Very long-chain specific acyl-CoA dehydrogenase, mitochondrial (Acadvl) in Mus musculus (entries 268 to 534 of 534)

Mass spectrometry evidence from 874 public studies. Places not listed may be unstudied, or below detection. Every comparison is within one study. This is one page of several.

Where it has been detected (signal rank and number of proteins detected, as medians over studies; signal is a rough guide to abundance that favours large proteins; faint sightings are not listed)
  Paneth cells (Mus musculus with Salmonella enterica) [no. 1500 of 4600 (1 study)]
  hematopoietic progenitor cells [no. 1800 of 6600 (1 study)]
  olfactory bulb [no. 1300 of 3600 (3 studies, 690 to 2000)]
  oocytes [no. 1300 of 3600 (4 studies, 1000 to 1700)]
  pancreatic epithelial cells [no. 1600 of 5400 (1 study)]
  cornea [no. 750 of 1100 (1 study)]
  medial prefrontal cortex [no. 1100 of 2400 (1 study)]
  cortex [no. 1500 of 4200 (3 studies, 1500 to 1600)]
  cortical neurons [no. 1700 of 5500 (7 studies, 540 to 2300)]
  E0771 cells [no. 1800 of 6000 (1 study)]
  activated CD4+ T cells [no. 1600 of 4600 (2 studies, 1100 to 2100)]
  inhibitory forebrain neurons [no. 1500 of 3800 (1 study)]
  pre-B cells [no. 1300 of 3000 (2 studies, 1200 to 1400)]
  bone marrow neutrophils [no. 1500 of 4000 (3 studies, 1300 to 2100)]
  macrophages [no. 1800 of 5500 (2 studies, 1500 to 2100)]
  bone marrow monocytes [no. 1600 of 4100 (1 study)]
  corpus callosum [no. 1800 of 5100 (2 studies, 1600 to 2000)]
  γδT17 cells [no. 2000 of 6100 (1 study)]
  BV-2 cells [no. 2000 of 6200 (3 studies, 1100 to 2000)]
  cortical projection neurons [no. 950 of 1400 (1 study)]
  lung adenocarcinoma cells [no. 1900 of 5500 (1 study)]
  cecal submucosal edema [no. 1200 of 2100 (1 study)]
  striatum [no. 1900 of 5700 (7 studies, 970 to 2200)]
  small cell lung cancer cells [no. 2000 of 5700 (1 study)]
  mast cells [no. 2200 of 6600 (1 study)]
  full-grown oocytes [no. 1600 of 3800 (2 studies, 1300 to 2000)]
  primary neurons [no. 1900 of 5000 (2 studies, 480 to 3300)]
  saliva [no. 1400 of 2700 (1 study)]
  reticulocytes [no. 1200 of 2000 (1 study)]
  Hepa 1-6 cells [no. 2100 of 6100 (2 studies, 1500 to 2700)]
  forebrain excitatory neurons [no. 1900 of 4700 (1 study)]
  bone marrow inflammatory monocytes [no. 2300 of 6700 (1 study)]
  bone marrow-derived macrophages (Mus musculus with Mycobacterium avium) [no. 1300 of 2100 (1 study)]
  fetal liver HSPCs [no. 1700 of 3800 (1 study)]
  induced regulatory T cells [no. 1700 of 3800 (1 study)]
  muscle satellite cells [no. 1500 of 2700 (1 study)]
  CGR8 cells [no. 2200 of 6000 (1 study)]
  motor cortex [no. 1300 of 2100 (1 study)]
  cortical neurons (Mus musculus with West Nile virus) [no. 2000 of 4800 (1 study)]
  frontal cortex [no. 2100 of 5400 (2 studies, 2100 to 2200)]
  anterior presomitic mesoderm [no. 2500 of 7500 (1 study)]
  renal proximal tubule cells [no. 1300 of 2000 (1 study)]
  somites [no. 2600 of 7500 (1 study)]
  RIL-175 cells [no. 1300 of 1900 (1 study)]
  activated T cells [no. 1500 of 2300 (1 study)]
  mini-oocytes [no. 2500 of 6000 (1 study)]
  posterior presomitic mesoderm [no. 2800 of 7400 (1 study)]
  Pfa1 embryonic fibroblasts [no. 1700 of 2800 (1 study)]
  synovial fluid cells [no. 1800 of 3100 (1 study)]
  cancer-associated fibroblasts [no. 2500 of 5500 (1 study)]
  RAW264.7 cells (Mus musculus with Streptococcus suis) [no. 1800 of 2800 (1 study)]
  lens [no. 1900 of 3100 (2 studies, 1800 to 1900)]
  embryo [no. 2500 of 5400 (2 studies, 2000 to 2900)]
  hippocampal CA pyramidal cell layer [no. 2100 of 3800 (1 study)]
  embryonic stem cells [no. 2600 of 5300 (19 studies, middle half 1800 to 3000)]
  pancreatic ductal adenocarcinoma xenograft (Homo sapiens with Mus musculus) [no. 1900 of 2800 (1 study)]
  oocytes and preimplantation embryos [no. 1800 of 2600 (1 study)]
  BMA3.1A7 cells [no. 2700 of 5500 (1 study)]
  Hoxb8 progenitor cells [no. 2500 of 4800 (1 study)]
  dentate gyrus granule cell layer [no. 2300 of 3700 (1 study)]
  embryonic cerebral cortex [no. 2900 of 6200 (2 studies, 2600 to 3300)]
  late 1-cell embryo [no. 2700 of 5200 (2 studies, 2600 to 2900)]
  MII oocytes [no. 2900 of 5200 (2 studies, 2600 to 3100)]
  Hoxb8-derived neutrophils [no. 2600 of 3900 (1 study)]
  pluripotent stem cells [no. 3500 of 7000 (1 study)]
  late 2-cell embryo [no. 3000 of 5200 (2 studies, 2900 to 3100)]
  head [no. 3400 of 5800 (1 study)]
  neocortex [no. 3300 of 5100 (1 study)]
  hippocampal graft (Homo sapiens with Mus musculus) [no. 4100 of 7600 (1 study)]

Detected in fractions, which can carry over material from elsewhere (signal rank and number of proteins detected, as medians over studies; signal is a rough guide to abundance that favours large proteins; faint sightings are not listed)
  brown adipose tissue, mitochondria [no. 6 of 1100 (7 studies, 4 to 9)]
  heart left ventricle, soluble fraction [no. 14 of 3800 (1 study)]
  brown adipocytes, mitochondria [no. 29 of 3200 (1 study)]
  gastrocnemius muscle, soluble fraction [no. 53 of 4300 (1 study)]
  heart, decellularized extracellular matrix [no. 45 of 2600 (1 study)]
  heart, mitochondria [no. 29 of 890 (15 studies, middle half 20 to 47)]
  heart, membranes [no. 61 of 3800 (2 studies, 19 to 100)]
  kidney, extracted fraction [no. 50 of 2300 (1 study)]
  heart, integral membranes [no. 35 of 1100 (1 study)]
  liver, cytoplasm [no. 110 of 6600 (1 study)]
  liver, mitochondria [no. 64 of 1600 (9 studies, middle half 60 to 120)]
  skeletal muscle, mitochondria [no. 30 of 340 (3 studies, 10 to 47)]
  kidney tubular epithelial cells, mitochondria [no. 66 of 1400 (1 study)]
  skeletal muscle, integral membranes [no. 60 of 1100 (1 study)]
  primary hepatocytes, insoluble fraction [no. 90 of 2200 (1 study)]
  kidney, mitochondria [no. 68 of 1100 (2 studies, 61 to 76)]
  liver, nuclear extract [no. 170 of 6500 (1 study)]
  triceps brachii muscle, myofibrillar fraction [no. 61 of 460 (1 study)]
  liver, membranes [no. 180 of 3500 (1 study)]
  skeletal muscle, myofibrillar fraction [no. 100 of 1100 (1 study)]
  kidney, nuclear extract [no. 290 of 7200 (1 study)]
  skeletal muscle, soluble fraction [no. 210 of 3100 (1 study)]
  lung, integral membranes [no. 180 of 2200 (1 study)]
  intestinal organoids, mitochondria [no. 200 of 2700 (1 study)]
  urinary bladder, integral membranes [no. 180 of 1800 (1 study)]
  liver, extracellular vesicles [no. 160 of 1400 (1 study)]
  spleen, integral membranes [no. 210 of 2200 (1 study)]
  kidney, integral membranes [no. 190 of 1700 (1 study)]
  embryonic fibroblasts, membranes [no. 280 of 3700 (1 study)]
  brain microvessels, microvascular fragments [no. 440 of 9100 (1 study)]
  primary myoblasts, cytoplasm [no. 300 of 3800 (1 study)]
  retina, membranes [no. 370 of 4200 (1 study)]
  bone marrow, membranes [no. 540 of 8500 (1 study)]
  pancreas, soluble fraction [no. 380 of 4000 (1 study)]
  gonadal white adipocytes, culture medium [no. 550 of 6900 (1 study)]
  lung, nuclear extract [no. 580 of 7400 (1 study)]
  small intestine, extracellular vesicles [no. 200 of 900 (1 study)]
  skeletal muscle, insoluble fraction [no. 350 of 1800 (1 study)]
  brain, mitochondria [no. 410 of 2400 (3 studies, 360 to 470)]
  cerebral cortex, synaptoneurosomes [no. 840 of 8600 (1 study)]
  retina photoreceptor segments, photoreceptor segments [no. 520 of 3000 (1 study)]
  C2C12 cells, cytoplasm [no. 790 of 6900 (1 study)]
  cerebellum, synaptic membranes [no. 530 of 3000 (1 study)]
  hippocampus, synaptosomes [no. 610 of 3900 (4 studies, 360 to 1600)]
  GT1-7 cells, mitochondria [no. 600 of 3400 (1 study)]
  splenic dendritic cells, intracellular compartment [no. 410 of 1500 (1 study)]
  hippocampus, synaptic membranes [no. 580 of 2900 (1 study)]
  small intestinal epithelial cells, membranes [no. 880 of 6400 (1 study)]
  hippocampus, FACS-sorted mossy fiber synaptosomes [no. 540 of 2400 (1 study)]
  liver, extracellular matrix [no. 600 of 2800 (1 study)]
  skeletal muscle, cytosol [no. 440 of 1500 (1 study)]
  embryonic fibroblasts, chromatin gradient fraction 4 [no. 500 of 1900 (1 study)]
  prefrontal cortex, synaptic membranes [no. 630 of 3100 (1 study)]
  intestine, integral membranes [no. 530 of 1900 (1 study)]
  GT1-7 cells, light organelle pellet [no. 740 of 3500 (1 study)]
  brain, membranes [no. 810 of 3900 (3 studies, 650 to 1000)]
  iKras PDAC cells, OOPS organic phase [no. 710 of 2800 (1 study)]
  liver, nucleus [no. 750 of 2800 (1 study)]
  brain, synaptoneurosomes [no. 960 of 4300 (1 study)]
  hepatic stellate cells, membranes [no. 940 of 3900 (1 study)]
  synaptosomes [no. 830 of 3000 (1 study)]
  lung, extracellular vesicles [no. 950 of 3600 (1 study)]
  cerebral cortex, synaptosomes [no. 1300 of 6400 (2 studies, 600 to 2000)]
  stem cells, chromatin [no. 1200 of 4600 (1 study)]
  liver, post-nuclear supernatant [no. 1100 of 3800 (1 study)]
  striatum, synaptosomes [no. 1900 of 7800 (1 study)]
  bone marrow, cytoplasm [no. 2300 of 8000 (1 study)]

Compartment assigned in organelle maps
  mitochondrion [cortical neurons, liver, E14TG2a cells, RAW264.7 cells]

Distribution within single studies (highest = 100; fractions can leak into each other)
  brown adipose tissue mitochondria 100, heart mitochondria 77, liver mitochondria 23, kidney mitochondria 15
  right ventricle 100, left ventricle 74, left atrium 40, right atrium 32
  heart 100, kidney 59, liver 56, skeletal muscle 48, down to cerebellum 30
  liver 100, kidney 93, brain 38
  kidney 100, lung 17, spleen 4, thymus 2
  blastocyst 100, late 1-cell embryo 82, MII oocytes 81, 4-cell embryo 58, down to morula 43
  cultured microglia 100, microglia 53, BV-2 cells 20
  liver 100, kidney 98, brain 23
  heart 100, skeletal muscle 27, liver 15, gonadal adipose tissue 15, down to spleen 3
  fractions of 4T1 cells: motile vesicles 100, blebbisomes 69, 2800 g pellet 10, large extracellular vesicles 7, down to small extracellular vesicles 1

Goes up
  angiotensin II infusion vs saline [aorta segments of adult male Ldlr-/- mice]: 1.6× (n=48)
  voluntary wheel running vs sedentary, male mice at ZT4 [biceps femoris muscle of young mice]: 1.5× (n=3)
  voluntary wheel running vs sedentary, female mice at ZT16 [biceps femoris muscle of young mice]: 1.8× (n=3)
  LPS plus dexamethasone vs LPS alone (24 h) [bone marrow-derived macrophages differentiated in vitro with M-CSF from C57BL/6J mice]: 1.8× (n=4)
  4 weeks vs 1 week of age [brain of C57BL/6J mice]: 1.6× (n=9)
  high-fat diet vs normal chow diet [interscapular brown adipose tissue of mice]: 1.3× (n=4)
  12 weeks high-fat diet vs chow diet, in wild type [brown adipose tissue of mice]: 1.8× (n=4)
  lysolecithin lesion at 7 dpi vs no injection [corpus callosum of mice]: 1.5× (n=4)
  CYLD-deficient vs wild-type, day 3 of reprogramming [mouse embryonic fibroblasts and early iPSC colonies during reprogramming with Yamanaka factors]: 2.1× (n=3)
  CYLD-deficient vs wild-type, day 4 of reprogramming [mouse embryonic fibroblasts and early iPSC colonies during reprogramming with Yamanaka factors]: 1.7× (n=3)
  Lonp1 siRNA knockdown (48 h) vs non-targeting siRNA [immortalized mouse embryonic fibroblasts]: 1.5× (n=3)
  hypoxia (10% O2) 48 h vs normoxia [mouse HL-1 cardiomyocyte cells]: 1.7× (n=3)
  differentiated enterocyte-like state (Wnt inhibition with IWP-2) vs crypt-like state (Wnt stimulation with CHIR99021) [mini-gut organoids grown from mouse Lgr5+ intestinal stem cells in Matrigel]: 2.3× (n=3)
  differentiated (Wnt inhibition, IWP-2) vs crypt-like (Wnt stimulation, CHIR99021) [mini-gut organoids grown in Matrigel from mouse Lgr5+ intestinal stem cells]: 2.3× (n=3)
  4 weeks vs 1 week of age [kidney of C57BL/6J mice]: 2.5× (n=10)
  high-fat diet alternating with ketogenic diet vs high-fat diet alone [liver of adult male C57BL/6J mice]: 2× (n=2)
  lanifibranor (30 mg/kg, 21 days) vs vehicle [liver of female Lal-/- (lysosomal acid lipase-deficient) mice]: 2.4× (n=4)
  liver-specific Lonp1 knockout vs wild type [liver of mice]: 1.7× (n=3)
  32 °C vs 37 °C, both in 350 mOsm/l medium [quiescent primary lung fibroblasts from mice, grown to confluence in culture]: 2× (n=2)
  Ndufs4 knockout vs non-targeting control [allograft tumors of mouse melanoma cells grown in C57BL/6 mice]: 1.3× (n=4)
  24 h 2D culture of primary hepatocytes vs whole liver [primary hepatocytes isolated from liver of adult male C57BL/6NTac mice and 2D-cultured vs liver of adult male C57BL/6NTac mice]: 3.3× (n=8)
  ERK inhibitor (24 h) vs DMSO [primary myoblasts isolated from mouse gastrocnemius muscle and expanded in culture]: 1.8× (n=3)
  dietary restriction vs ad libitum feeding [small intestinal crypts of young mice]: 1.6× (n=4)
  cold (5 °C) vs thermoneutral (30 °C), 3 weeks [subcutaneous white adipose tissue of male C57BL/6J mice]: 7.7× (n=5)
  5% protein vs 20% protein diet, both high-carbohydrate, wild type [white adipose tissue of mice]: 3.9× (n=4)

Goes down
  Lactobacillus reuteri lysate vs untreated, day 8 of differentiation [3T3-L1 adipocytes differentiated in culture]: 2.5× (n=4)
  anti-CD40 + IL-4 (40 h) vs naive [B cells purified from lymph nodes of adult C57BL/6 mice]: 1.7× (n=3)
  anti-IgM + anti-CD40 (40 h) vs naive [B cells purified from lymph nodes of adult C57BL/6 mice]: 1.6× (n=3)
  anti-IgM + anti-CD40 + IL-4 (40 h) vs naive [B cells purified from lymph nodes of adult C57BL/6 mice]: 1.6× (n=3)
  anti-IgM + IL-4 (40 h) vs naive [B cells purified from lymph nodes of adult C57BL/6 mice]: 1.5× (n=3)
  mTOR inhibitor (5 days) vs normal E4.5 [single pre-implantation mouse embryos]: 1.5× (n=4)
  LPS (24 h) vs untreated, wild type [bone marrow-derived macrophages from mice]: 2.5× (n=3)
  LPS (48 h) vs untreated, wild type [bone marrow-derived macrophages from mice]: 2.8× (n=3)
  leukemia with heterozygous mutant IL7R vs control pro/pre-B cells [sorted CD45-intermediate B220-intermediate IgM-negative pro- and pre-B cell precursors from bone marrow of mice]: 1.6× (n=3)
  leukemia with homozygous mutant IL7R vs control pro/pre-B cells [sorted CD45-intermediate B220-intermediate IgM-negative pro- and pre-B cell precursors from bone marrow of mice]: 1.6× (n=3)
  germline Ucp1 knockout vs wild type [brown adipose tissue of adult mice]: 1.4× (n=8)
  sorafenib vs DMSO [C2C12 mouse myotubes]: 2.2× (n=3)
  CD3/CD28 stimulation for 48 h vs not stimulated, Foxk1 knockout [CD8+ T cells from wild-type mice]: 1.7× (n=4)
  neonatal vs normal-hearing adult [cochleae of male BALB/c mice vs cochleae of adult male BALB/c mice]: 2× (n=3)
  Citrobacter rodentium infection (14 days) vs uninfected, in epithelial Dhps-deleted mice [isolated colonic epithelial cells of mice]: 1.5× (n=3)
  wild-type C. rodentium-attached cells (6 dpi) vs uninfected [EpCAM+ colonic epithelial cells sorted from distal colon of C57BL/6 mice]: 2× (n=3)
  CRM12 C. rodentium-attached cells (6 dpi) vs uninfected [EpCAM+ colonic epithelial cells sorted from distal colon of C57BL/6 mice]: 1.6× (n=3)
  Usp30 knockout vs wild type, IL-2 maintained [in vitro activated cytotoxic T lymphocytes from mouse, maintained in IL-2]: 2.6× (n=4)
  Usp30 knockout vs wild type, both restimulated with anti-CD3 for 4.5 h [in vitro activated cytotoxic T lymphocytes from mouse, maintained in IL-2]: 2.3× (n=4)
  Usp30 knockout vs wild type, both restimulated with anti-CD3 for 4.5 h plus cycloheximide [in vitro activated cytotoxic T lymphocytes from mouse, maintained in IL-2]: 2.7× (n=4)
  muscle-specific Taz knockout vs wild type, both on high-fat control diet [gastrocnemius muscle of adult male mice]: 1.8× (n=5)
  muscle-specific Taz knockout vs wild type, both on high-fat diet with fish oil [gastrocnemius muscle of adult male mice]: 1.9× (n=4)
  48 h vs 0 h [mouse embryonic stem cell-derived gastruloids]: 1.9× (n=3)
  72 h vs 0 h [mouse embryonic stem cell-derived gastruloids]: 2.2× (n=3)
  96 h vs 0 h [mouse embryonic stem cell-derived gastruloids]: 2× (n=3)
  120 h vs 0 h [mouse embryonic stem cell-derived gastruloids]: 2.2× (n=3)
  medium from Atg7 knockout adipocytes vs medium from wild type adipocytes, both on high-fat diet [medium conditioned for 24 h by gonadal white adipose tissue adipocytes from high-fat-diet-fed mice]: 1.9× (n=4)
  Bud23 knockout (Mck-Cre) vs Cre-negative littermate control [hearts of 26-day-old Bud23 fl/fl mice]: 1.7× (n=3)
  heterozygous Chchd10 mutant knock-in vs wild type [heart tissue of mice]: 2.3× (n=4)
  Mterf4 knockout vs control [Percoll-purified mitochondria from hearts of mice]: 1.7× (n=4)
  Barth syndrome model vs wild type, both given solvent [heart tissue of mice]: 2.5× (n=3)
  AAV wild-type Rbm20 vs PBS, in wild-type mice [hearts of mice]: 1.4× (n=4)
  Rbm20-R636Q homozygous (DCM) vs wild type, both given PBS [hearts of mice]: 1.5× (n=4)
  Rbm20 P635L knock-in vs wild type [NP-40 soluble fraction of left ventricles of 14-17 week old mice]: 1.3× (n=6)
  Rbm20 R636Q knock-in vs wild type [NP-40 soluble fraction of left ventricles of 14-17 week old mice]: 1.5× (n=6)
  Pam3CSK4 (100 ng/mL, 6 h) vs untreated [immortalized bone-marrow-derived macrophages from mice]: 1.7× (n=3)
  extracellular Kdo2-lipid A (1 ng/mL, 24 h) vs untreated [immortalized bone-marrow-derived macrophages from mice]: 2× (n=3)
  Pam3CSK4 priming then transfected Kdo2-lipid A vs untreated [immortalized bone-marrow-derived macrophages from mice]: 1.8× (n=3)
  Pam3CSK4 priming then transfected lipid IVa vs untreated [immortalized bone-marrow-derived macrophages from mice]: 2.2× (n=3)
  wild-type Citrobacter rodentium infection vs uninfected [intestinal epithelial cells isolated from the colon of mice]: 1.5× (n=2)
  unilateral ureteral obstruction vs sham operation [kidney of adult mice]: 3.6× (n=5)
  SEKI melanoma xenograft cachexia vs tumour-free controls, females [liver of BALB/c nude mice]: 1.3× (n=2)
  MYC-driven hepatocellular carcinoma (MYC on) vs normal liver (MYC off) [liver of LAP-tTA/tetO-MYC mice]: 1.8× (n=9)
  hepatocyte Tsc1 knockout with RagA GTP vs wild type [livers of adult female mice after 24 h fasting]: 1.8× (n=4)
  hepatocyte-specific Atg7 knockout vs control [cytoplasmic fraction of livers from 3-month-old C57BL/6 mice]: 1.6×
  hepatocyte Atg7 knockout with p62 S351A vs control [cytoplasmic fraction of livers from 3-month-old C57BL/6 mice]: 1.5×
  Neisseria OMVs (50 µg/mL, 24 h) vs PBS [mouse macrophages in culture]: 1.6× (n=3)
  postnatal day 5 vs day 2 [oocytes isolated from mouse ovaries]: 2.5× (n=6)
  AdipoR1 knockout vs wild type [neural retina of mice]: 1.7× (n=6)
  Pkp2 conditional knockout vs control [right ventricle of mice]: 1.9× (n=5)
  chronic hypoxia vs standard chow diet (normoxia) [right ventricle of adult mice]: 1.6× (n=4)
  round spermatids vs late diplotene spermatocytes [sorted male germ cells from mouse testis]: 1.6× (n=3)
  smooth muscle-specific LRP1 knockout vs wild type [superior mesenteric artery of 14-week-old mice]: 2.5× (n=4)

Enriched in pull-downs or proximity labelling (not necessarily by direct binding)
  FZD4-BioID pull-down vs GFP-BioID pull-down [streptavidin pull-downs of V5-FZD4-BioID from mouse bEnd.3 brain endothelial cells vs streptavidin pull-downs of GFP-BioID from mouse bEnd.3 brain endothelial cells]: 4.1× (n=2)
  Twinkle-APEX2 vs empty vector [APEX2 proximity-labelling streptavidin pull-downs from mouse C2C12 myoblasts]: 14× (n=3)
  Twinkle-K320E-APEX2 vs empty vector [APEX2 proximity-labelling streptavidin pull-downs from mouse C2C12 myoblasts]: 30× (n=3)
  CD5-OST pull-down vs wild-type control pull-down, anti-CD3 and anti-CD4 stimulation for 120 s [Strep-Tactin pull-downs from short-term expanded primary CD4+ T cells of mice]: 2.9× (n=3)
  CD5-OST pull-down vs wild-type control pull-down, anti-CD3 and anti-CD4 stimulation for 300 s [Strep-Tactin pull-downs from short-term expanded primary CD4+ T cells of mice]: 2.2× (n=3)
  Advillin-Cre TurboID vs Cre-negative control, both given biotin water [streptavidin pull-downs from plantar paw skin of adult mice fed biotin water]: quantified only in TurboID peripheral terminals (n=9)
  SSBP1 antibody vs PABPC1 antibody [antibody-guided proximity-labeling pull-downs from mouse RAW264.7 macrophage cells]: 4.3× (n=3)
  TurboID-TTP pull-down vs TurboID alone, both after epoxomicin for 4 h [streptavidin pull-downs of biotinylated proteins from mouse RAW264.7 macrophage cells expressing TurboID]: 3× (n=3)
  B2 SINE 5' fragment RNA pull-down vs biotin-only pull-down [sciatic nerve axoplasm of mice, pulled down with biotinylated RNA]: 3.3× (n=3)
  B2 SINE 3' fragment RNA pull-down vs biotin-only pull-down [sciatic nerve axoplasm of mice, pulled down with biotinylated RNA]: 2.3× (n=3)

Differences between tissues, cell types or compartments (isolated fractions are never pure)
  MoVes vs small EVs [extracellular vesicles from mouse 4T1 breast cancer cells]: 95× higher (n=3)
  MoVes vs large EVs [extracellular vesicles from mouse 4T1 breast cancer cells]: 12× higher (n=3)
  brain capillary fraction vs whole brain lysate [Mus musculus]: 3.4× higher (n=4)
  isolated brain endothelial cells vs full brain tissue [Mus musculus]: 4.4× higher (n=4)
  GFP-positive interneurons vs GFP-negative cells, both from sham mice [Mus musculus]: 2.5× lower (n=6)
  GFP-positive interneurons vs GFP-negative cells, both sham [Mus musculus]: 2.4× lower (n=6)
  BFP-positive vs reporter-negative cells [FACS-sorted cells from mouse embryonic stem cell-derived gastruloids]: 1.9× higher (n=3)
  RFP-positive vs reporter-negative cells [FACS-sorted cells from mouse embryonic stem cell-derived gastruloids]: 1.7× higher (n=3)
  heart vs skeletal muscle mitochondria, fed [Mus musculus mitochondria]: 1.5× higher (n=5)
  heart vs skeletal muscle [Mus musculus]: 2.1× higher (n=4)
  villi vs crypts, both pair-fed [Mus musculus]: 1.7× higher (n=7)
  kidney vs brain [Mus musculus]: 2.4× higher (n=2)
  kidney vs brain [Mus musculus]: 4.2× higher (n=2)
  kidney vs liver, ZT4 [Mus musculus nuclear extract]: 1.8× lower (n=3)
  abscess vs cortex, 4 days post infection [Mus musculus]: 5.3× lower (n=3)
  abscess vs cortex, 10 days post infection [Mus musculus]: 6.3× lower (n=2)
  left atrium vs left ventricle [heart tissue of mice]: 1.8× lower (n=3)
  liver vs heart [Mus musculus mitochondria]: 3.5× lower (n=5)
  liver vs brain [Mus musculus]: 2.7× higher (n=2)
  pericentric heterochromatin vs whole nuclei, liver [Mus musculus liver]: 42× lower (n=3)
  liver vs brain [Mus musculus]: 4.3× higher (n=2)
  lung vs kidney [Mus musculus]: 6.7× lower (n=3)
  lung vs liver, ZT7 [Mus musculus nuclear extract]: 2.2× lower (n=3)
  lung vs liver, ZT10 [Mus musculus nuclear extract]: 5.6× lower (n=3)
  outer nuclear layer vs photoreceptor segments, in control mice [Mus musculus]: 4.9× lower (n=6)
  right atrium vs right ventricle [heart tissue of mice]: 3.1× lower (n=3)
  type IIb vs type I fibers [myosin-heavy-chain-immunolabeled, laser-microdissected skeletal muscle fibers from soleus and tibialis anterior of wild-type mice]: 1.7× lower (n=15)
  epithelial cell-enriched fraction vs whole jejunum tissue [Mus musculus]: 1.8× higher (n=9)
  TIS vs parental cell lysate [Mus musculus T-cell blasts]: 1.8× lower (n=3)
  exosomes vs parental cell lysate [Mus musculus T-cell blasts]: 1.6× lower (n=3)
  tendon vs muscle-tendon junction [soleus muscle of mice, dissected into parts]: 1.9× lower (n=4)
  thymus vs spleen [Mus musculus]: 2.2× lower (n=3)